Title: SYNRG – Synergin gamma in Sus scrofa

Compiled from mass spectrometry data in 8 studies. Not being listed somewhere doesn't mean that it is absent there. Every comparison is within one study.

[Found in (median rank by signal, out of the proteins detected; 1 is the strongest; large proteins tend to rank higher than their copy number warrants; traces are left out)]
left atrium — rank 1400 of 5200 (1 study)
left ventricle — rank 1500 of 5000 (1 study)
right ventricle — rank 1600 of 5000 (1 study)
right atrium — rank 1600 of 5200 (1 study)
pituitary gland — rank 2000 of 6400 (1 study)
cerebral cortex — rank 2000 of 4600 (1 study)
caudate nucleus — rank 2800 of 5100 (1 study)
pancreas — rank 3400 of 6500 (2 studies, 3300 to 3600)
endometrium — rank 3100 of 5100 (1 study)
pancreatic ductal organoids — rank 4000 of 8300 (1 study)
lung — rank 3200 of 4600 (1 study)